HEXB, Beta-hexosaminidase, Chlorocebus sabaeus

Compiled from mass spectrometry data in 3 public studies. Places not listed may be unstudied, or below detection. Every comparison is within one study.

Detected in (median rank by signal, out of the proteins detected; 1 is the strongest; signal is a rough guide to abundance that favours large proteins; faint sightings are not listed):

  COS-7 cells	no. 2900 of 7900 (1 study)
  Vero E6 cells (Chlorocebus sabaeus with Severe acute respiratory syndrome coronavirus 2)	no. 3200 of 5300 (2 studies, 2200 to 4200)
  Vero E6 cells	no. 3600 of 6100 (1 study)

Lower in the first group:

  Vero E6 African green monkey kidney cells | SARS-CoV-2 infection (24 h) vs mock | 1.4× (n=3)